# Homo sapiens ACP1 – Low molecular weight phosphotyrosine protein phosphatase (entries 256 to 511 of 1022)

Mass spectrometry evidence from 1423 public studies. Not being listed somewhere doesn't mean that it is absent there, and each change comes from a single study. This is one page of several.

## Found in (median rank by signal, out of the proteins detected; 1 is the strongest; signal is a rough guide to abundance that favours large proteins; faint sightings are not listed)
• colon cancer cells — no. 1000 of 6100 (1 study)
• A549-ACE2 cells — no. 960 of 5400 (2 studies, 770 to 1100)
• KG-1a cells — no. 1000 of 6000 (1 study)
• iPSC-derived neural stem cells — no. 500 of 1500 (1 study)
• Mono-Mac-6 cells — no. 1000 of 6000 (1 study)
• parietal cortex — no. 800 of 3700 (1 study)
• prostate cancer cells — no. 1100 of 7100 (3 studies, 560 to 2500)
• Panc-1 cells — no. 990 of 5600 (8 studies, middle half 750 to 1100)
• SIG-M5 cells — no. 1000 of 5800 (1 study)
• CD4+ T cells — no. 960 of 5200 (4 studies, 700 to 2600)
• A549 cells (Homo sapiens with Severe acute respiratory syndrome coronavirus 2) — no. 860 of 4100 (4 studies, 780 to 1700)
• HUVEC — no. 1000 of 6000 (7 studies, 660 to 2000)
• hematopoietic stem cells — no. 790 of 3500 (1 study)
• HPB-ALL cells — no. 770 of 3200 (1 study)
• pluripotent stem cell-derived neurons — no. 860 of 4100 (1 study)
• myocardium — no. 720 of 2800 (1 study)
• memory T cells — no. 1000 of 5500 (1 study)
• DLD-1 cells — no. 880 of 4200 (8 studies, middle half 810 to 1000)
• neuroblastoma cells — no. 540 of 1600 (3 studies, 480 to 760)
• H292 cells — no. 560 of 1700 (1 study)
• hTERT RPE-1 cells — no. 1200 of 7100 (3 studies, 930 to 2300)
• H460 cells — no. 940 of 4800 (2 studies, 600 to 1300)
• EBC-1 cells — no. 970 of 5000 (2 studies, 930 to 1000)
• blood platelets — no. 700 of 2600 (4 studies, 560 to 2200)
• brain microvascular endothelial cells — no. 960 of 4900 (5 studies, 590 to 1300)
• WM-266-4 cells — no. 680 of 2500 (1 study)
• ovarian tumor — no. 1200 of 7300 (3 studies, 820 to 1300)
• retina — no. 880 of 4100 (2 studies, 660 to 1100)
• iPSC-derived neural stem cells (Homo sapiens with Dengue virus) — no. 540 of 1500 (1 study)
• HL-60 cells — no. 850 of 3800 (5 studies, 490 to 2000)
• PLB-985 cells — no. 1100 of 5900 (1 study)
• breast — no. 900 of 4200 (4 studies, 580 to 2100)
• HaCaT cells (Homo sapiens with Human alphaherpesvirus 1) — no. 1100 of 5800 (1 study)
• brain — no. 930 of 4500 (4 studies, 380 to 1500)
• frontal cortex — no. 870 of 3900 (4 studies, 560 to 1300)
• colorectal tumor — no. 890 of 4000 (5 studies, 780 to 1300)
• AC16 cells — no. 1100 of 6500 (2 studies, 880 to 1400)
• H4 neuroglioma cells — no. 820 of 3500 (1 study)
• T cells — no. 860 of 3700 (7 studies, 270 to 1800)
• LN-18 cells — no. 660 of 2300 (1 study)
• A549-ACE2 cells (Homo sapiens with Severe acute respiratory syndrome coronavirus 2) — no. 1100 of 5700 (3 studies, 750 to 4200)
• PC-3 cells — no. 1100 of 6400 (9 studies, middle half 580 to 1200)
• small airway — no. 720 of 2600 (1 study)
• cerebral cortex — no. 1000 of 5500 (5 studies, 330 to 1800)
• RPMI-8226 cells — no. 990 of 4900 (3 studies, 680 to 1000)
• BT-474 cells — no. 1100 of 5800 (4 studies, 380 to 3300)
• peripheral blood mononuclear cells — no. 1100 of 5900 (5 studies, 850 to 2400)
• umbilical vein endothelial cells — no. 1100 of 5600 (4 studies, 780 to 1700)
• HEL92.1.7 cells — no. 1100 of 5800 (1 study)
• MOLT-4 cells — no. 1100 of 5600 (2 studies, 700 to 1400)
• A549 cells (Homo sapiens with Influenza B virus) — no. 1000 of 5300 (1 study)
• cardiac microtissue — no. 830 of 3300 (1 study)
• Caki-2 cells — no. 660 of 2100 (2 studies, 500 to 820)
• SW48 cells — no. 840 of 3400 (1 study)
• Ramos cells — no. 970 of 4500 (5 studies, 750 to 1500)
• RT-112 cells — no. 730 of 2600 (2 studies, 250 to 1200)
• cortical neurons — no. 670 of 2200 (1 study)
• MelJuSo cells — no. 1000 of 5000 (2 studies, 610 to 1500)
• AsPC-1 cells — no. 920 of 4000 (3 studies, 860 to 2100)
• blood neutrophils — no. 900 of 3800 (9 studies, middle half 820 to 1200)
• ECRF24 cells — no. 840 of 3300 (1 study)
• lymph node perfusate — no. 560 of 1500 (1 study)
• HEK293T cells (Homo sapiens with Human immunodeficiency virus 2) — no. 420 of 820 (1 study)
• intrahepatic cholangiocarcinoma cell lines — no. 760 of 2700 (1 study)
• HepaRG cells — no. 690 of 2200 (3 studies, 600 to 820)
• skeletal muscle — no. 690 of 2200 (15 studies, middle half 460 to 840)
• Huh7 cells (Homo sapiens with Poliovirus) — no. 620 of 1800 (1 study)
• tumor interstitial fluid — no. 700 of 2200 (1 study)
• subcutaneous adipose tissue — no. 930 of 3900 (3 studies, 810 to 2000)
• U251 cells — no. 1100 of 5400 (3 studies, 720 to 1400)
• femoral artery — no. 910 of 3600 (1 study)
• NCI-H1650 cells — no. 870 of 3300 (1 study)
• hippocampal graft (Homo sapiens with Mus musculus) — no. 1300 of 7600 (1 study)
• HCC1937 cells — no. 960 of 4100 (1 study)
• prostate cancer organoids — no. 1300 of 7100 (1 study)
• monocyte-derived macrophages — no. 1200 of 5700 (7 studies, 750 to 1900)
• SK-MEL-28 cells — no. 1300 of 7000 (2 studies)
• Huh7 cells (Homo sapiens with Zika virus) — no. 650 of 1800 (1 study)
• lentoid bodies — no. 1400 of 8700 (1 study)
• iPSC-derived cardiomyocytes — no. 1000 of 4600 (8 studies, middle half 720 to 1100)
• SK-N-SH cells (Homo sapiens with Severe acute respiratory syndrome coronavirus 2) — no. 1000 of 4600 (1 study)
• brainstem — no. 970 of 4000 (1 study)
• Caco-2 cells (Homo sapiens with Severe acute respiratory syndrome coronavirus 2) — no. 1100 of 5100 (4 studies, 600 to 2200)
• RMG-1 cells — no. 780 of 2500 (1 study)
• thyroid gland — no. 990 of 4100 (2 studies, 820 to 1200)
• mammary xenograft tumor (Homo sapiens with Mus musculus) — no. 1400 of 8100 (1 study)
• lung tumor — no. 1100 of 4700 (5 studies, 620 to 2000)
• LNCaP cells — no. 1200 of 6000 (7 studies, 540 to 3200)
• activated CD4+ T cells — no. 920 of 3400 (1 study)
• JSQ-3 cells — no. 900 of 3300 (1 study)
• SD-1 cells — no. 1200 of 5700 (1 study)
• IMR-32 cells — no. 890 of 3200 (1 study)
• prefrontal cortex — no. 640 of 1600 (3 studies, 430 to 2400)
• surgical drain fluid — no. 650 of 1700 (1 study)
• KMS-34 cells — no. 1100 of 4700 (1 study)
• medulla oblongata — no. 860 of 2900 (1 study)
• MM6 cells — no. 1200 of 5900 (1 study)
• U1 cells (Homo sapiens with Human immunodeficiency virus 1) — no. 1300 of 6400 (1 study)
• iPSC-derived astrocytes — no. 1300 of 6900 (3 studies, 340 to 2500)
• amygdala — no. 670 of 1700 (1 study)
• lymph node — no. 720 of 2000 (1 study)
• ovarian carcinoma — no. 1100 of 4400 (1 study)
• honeycomb cyst airway — no. 960 of 3500 (1 study)
• 293T cells (Homo sapiens with Severe acute respiratory syndrome coronavirus 2) — no. 1400 of 7600 (1 study)
• A549 cells (Homo sapiens with Human adenovirus C serotype 5) — no. 1200 of 5600 (1 study)
• ME-1 cells — no. 1200 of 5800 (1 study)
• WaGa cells (Homo sapiens with Merkel cell polyomavirus) — no. 1000 of 4200 (1 study)
• C3A cells — no. 960 of 3400 (1 study)
• HFF-1 cells — no. 1100 of 4700 (4 studies, 710 to 2400)
• mesenchymal stem cells — no. 1300 of 6300 (3 studies, 1100 to 2000)
• MDA-MB-415 cells — no. 1000 of 4000 (1 study)
• P12-ICHIKAWA cells — no. 950 of 3300 (1 study)
• NUGC cells — no. 780 of 2200 (1 study)
• upper respiratory tract swabs (Homo sapiens with Severe acute respiratory syndrome coronavirus 2) — no. 580 of 1200 (1 study)
• colon — no. 1100 of 4400 (7 studies, 590 to 2100)
• macrophages — no. 1000 of 3600 (2 studies, 770 to 1200)
• HCT116 cells — no. 1200 of 5300 (33 studies, middle half 990 to 1500)
• epidermis — no. 790 of 2200 (2 studies, 550 to 1000)
• iPSC-derived cortical neurons — no. 1200 of 5500 (2 studies, 360 to 2100)
• glioblastoma cells — no. 1000 of 3600 (7 studies, 620 to 2300)
• U2OS cells — no. 1200 of 5400 (17 studies, middle half 1000 to 1700)
• BJ-5ta cells — no. 1300 of 6400 (1 study)
• naive B cells — no. 960 of 3300 (2 studies, 730 to 1200)
• olfactory mucosa — no. 970 of 3300 (1 study)
• ALL-SIL cells — no. 960 of 3300 (1 study)
• T-ALL cells — no. 1500 of 7500 (1 study)
• SKOV3-IP1 cells — no. 1300 of 6300 (1 study)
• iPSC-derived astrocytes (Homo sapiens with JC polyomavirus) — no. 1500 of 7600 (1 study)
• midbrain organoids — no. 840 of 2500 (1 study)
• MCF10A cells — no. 1100 of 4500 (10 studies, middle half 1000 to 1600)
• glioblastoma tumor — no. 950 of 3100 (1 study)
• hippocampus — no. 1100 of 4100 (4 studies, 1000 to 2000)
• cerebellum — no. 1000 of 3700 (5 studies, 950 to 2100)
• CD34+ hematopoietic stem/progenitor cells — no. 1400 of 7000 (1 study)
• high-grade glioma — no. 1000 of 3500 (2 studies, 740 to 1300)
• induced hepatocytes — no. 1300 of 5900 (1 study)
• THP-1 cells — no. 1100 of 4400 (18 studies, middle half 840 to 1400)
• PL-21 cells — no. 1300 of 5700 (1 study)
• SW1710 cells — no. 860 of 2500 (1 study)
• coronary artery endothelial cells — no. 1100 of 3900 (4 studies, 830 to 1300)
• EOL-1 cells — no. 1300 of 5900 (1 study)
• HaCaT cells — no. 1100 of 3900 (7 studies, 400 to 1600)
• HUVEC-CS cells — no. 1300 of 5900 (1 study)
• diffuse intrinsic pontine glioma cells — no. 880 of 2600 (1 study)
• OE19 cells — no. 980 of 3200 (1 study)
• VCaP cells — no. 1400 of 6300 (2 studies, 1000 to 1700)
• DKFZ-BT40 cells — no. 1300 of 5600 (1 study)
• iPSC-derived cardiac cells — no. 1400 of 6800 (1 study)
• olfactory bulb — no. 950 of 3000 (2 studies, 910 to 990)
• pancreatic cancer cells — no. 1400 of 6300 (3 studies, 1200 to 1500)
• THP-1 macrophages — no. 1200 of 4800 (9 studies, middle half 710 to 1500)
• BT12 cells — no. 840 of 2400 (1 study)
• LOUCY cells — no. 1000 of 3600 (1 study)
• OCI-AML2 cells — no. 1400 of 6100 (1 study)
• HK-2 cells (Homo sapiens with Severe acute respiratory syndrome coronavirus 2) — no. 1100 of 4300 (1 study)
• WPMY-1 cells — no. 970 of 3100 (1 study)
• H1975 cells — no. 960 of 3000 (1 study)
• MIA PaCa-2 cells — no. 1200 of 5100 (13 studies, middle half 1000 to 2000)
• infrarenal aorta — no. 840 of 2300 (1 study)
• CCRF-CEM cells — no. 1100 of 3600 (1 study)
• dorsolateral prefrontal cortex — no. 940 of 2800 (1 study)
• bone marrow leukemic blasts — no. 820 of 2200 (1 study)
• AC16 cells (Homo sapiens with Severe acute respiratory syndrome coronavirus 2) — no. 1200 of 4400 (1 study)
• SQ20B cells — no. 1000 of 3200 (1 study)
• Ewing sarcoma cells — no. 1500 of 7300 (1 study)
• 293T cells — no. 1300 of 5400 (2 studies, 1100 to 1500)
• MKL-1 cells (Homo sapiens with Merkel cell polyomavirus) — no. 1100 of 3900 (1 study)
• right atrial appendage — no. 1100 of 3900 (1 study)
• colon submucosa/wall — no. 970 of 3000 (1 study)
• urinary bladder — no. 1200 of 4600 (1 study)
• Patu-T cells — no. 940 of 2800 (1 study)
• HSB-2 cells — no. 1000 of 3300 (1 study)
• induced regulatory T cells — no. 1100 of 3500 (1 study)
• SET-2 cells — no. 1400 of 5900 (1 study)
• OCI-AML5 cells — no. 1400 of 5900 (1 study)
• aortic endothelial cells — no. 1400 of 6100 (2 studies, 630 to 2200)
• ACHN cells — no. 1100 of 3400 (1 study)
• KM12 cells — no. 1500 of 6700 (1 study)
• articular chondrocytes — no. 1500 of 7200 (1 study)
• SKM-1 cells — no. 1400 of 6000 (1 study)
• sonicate fluid — no. 950 of 2700 (1 study)
• BE(2)-C cells — no. 1300 of 5400 (2 studies, 1100 to 1600)
• liver — no. 1200 of 4700 (20 studies, middle half 800 to 1600)
• sweat — no. 550 of 920 (2 studies, 540 to 560)
• intestinal epithelial cell monolayers — no. 1300 of 5500 (1 study)
• epithelium overlying fibroblastic foci — no. 910 of 2500 (1 study)
• thoracic aorta — no. 1500 of 6800 (1 study)
• heart — no. 960 of 2800 (5 studies, 520 to 1100)
• KARPAS-45 cells — no. 1100 of 3400 (1 study)
• coronary artery — no. 540 of 880 (1 study)
• embryonic stem cells — no. 1500 of 7100 (6 studies, 520 to 2600)
• head and neck squamous cell carcinoma tumor — no. 1700 of 9200 (1 study)
• type 1 skeletal muscle fibers — no. 790 of 1900 (1 study)
• umbilical cord blood — no. 850 of 2200 (1 study)
• HPDE cells — no. 920 of 2500 (1 study)
• OVCAR-8 cells — no. 1400 of 6000 (3 studies, 1400 to 2500)
• iPS cells — no. 1100 of 3800 (4 studies, 380 to 1300)
• limbal epithelial stem cells — no. 1200 of 4100 (1 study)
• Caki-1 cells — no. 970 of 2800 (2 studies, 970 to 980)
• gingival crevicular fluid (Homo sapiens with microbial community) — no. 920 of 2500 (1 study)
• Huh7 cells (Homo sapiens with Severe acute respiratory syndrome coronavirus 2) — no. 1400 of 5900 (2 studies, 940 to 1900)
• cardiac fibroblasts — no. 1100 of 3200 (2 studies, 740 to 1400)
• placenta — no. 750 of 1600 (3 studies, 730 to 1200)
• HPAF-II cells — no. 970 of 2700 (3 studies, 350 to 1400)
• UMRC-2 cells — no. 920 of 2400 (1 study)
• outer annulus fibrosus — no. 730 of 1500 (1 study)
• hepatic progenitor cells — no. 1100 of 3400 (1 study)
• right ventricle myocardium — no. 960 of 2600 (1 study)
• lung alveoli — no. 770 of 1700 (1 study)
• ReN-derived astrocytes — no. 910 of 2300 (1 study)
• iPSC-derived myoblasts — no. 1400 of 5700 (1 study)
• kidney — no. 1000 of 3000 (5 studies, 560 to 1800)
• prostate tumor xenograft — no. 730 of 1500 (1 study)
• U937 cells — no. 1400 of 5800 (5 studies, 560 to 2300)
• ML-2 cells — no. 1400 of 5800 (1 study)
• left atrial appendage — no. 890 of 2200 (1 study)
• follicular fluid — no. 590 of 980 (1 study)
• KGN cells — no. 1200 of 4100 (3 studies, 960 to 1700)
• SUM159PT cells — no. 1400 of 5600 (5 studies, 600 to 3500)
• MOLT-16 cells — no. 1100 of 3400 (1 study)
• intervertebral disc (Homo sapiens with Mycobacterium tuberculosis) — no. 710 of 1400 (1 study)
• gastric cancer cell lines — no. 1700 of 7500 (1 study)
• glioma stem cells — no. 1800 of 8500 (2 studies, 1700 to 1900)
• iPSC-derived skeletal muscle cells — no. 650 of 1200 (1 study)
• CD8+ T cells — no. 980 of 2600 (3 studies, 840 to 1100)
• kidney cortex — no. 1500 of 6200 (1 study)
• occipital cortex — no. 1200 of 3800 (1 study)
• nasal epithelium ALI culture — no. 1300 of 4300 (1 study)
• PNT1A cells — no. 1400 of 5300 (1 study)
• RC-K8 cells — no. 1700 of 7800 (1 study)
• hepatocytes — no. 1200 of 3500 (7 studies, 880 to 1800)
• NLF cells — no. 1200 of 3600 (1 study)
• mitral valve — no. 1100 of 3000 (1 study)
• cholangiocytes — no. 1700 of 7500 (1 study)
• pancreatic islets — no. 1300 of 4700 (3 studies, 370 to 1600)
• skeletal muscle myotubes — no. 1100 of 3400 (2 studies, 990 to 1300)
• trigeminal ganglion — no. 930 of 2300 (1 study)
• aortic valve — no. 1200 of 3800 (1 study)
• UT-7 cells — no. 1500 of 5900 (1 study)
• thymus — no. 1100 of 3100 (1 study)
• 2102Ep cells — no. 1100 of 3200 (1 study)
• occipital artery — no. 1300 of 4200 (1 study)
• pancreas — no. 1200 of 3600 (6 studies, 690 to 2400)
• SNU-475 cells — no. 640 of 1000 (1 study)
• U-87 MG cells — no. 1400 of 5200 (4 studies, 1100 to 1600)
• Ewing sarcoma xenograft tumors (Homo sapiens with Mus musculus) — no. 1500 of 5600 (1 study)
• keratinocytes — no. 1300 of 4200 (5 studies, 1000 to 1800)
• OCI-AML3 cells — no. 1300 of 4300 (3 studies, 1000 to 1600)
• OCI cells — no. 1100 of 2900 (1 study)
• NCI-H1975 cells — no. 1500 of 5500 (2 studies, 1400 to 1600)
• nasal epithelium ALI culture (Homo sapiens with Severe acute respiratory syndrome coronavirus 2) — no. 1300 of 4300 (1 study)
• bile duct — no. 600 of 880 (1 study)
• H226 cells — no. 1100 of 3100 (1 study)
• CD4+ CAR-T cells — no. 1400 of 5100 (1 study)
• adipose tissue mast cells — no. 1100 of 3000 (1 study)
• MO3.13 cells — no. 1000 of 2600 (2 studies, 870 to 1200)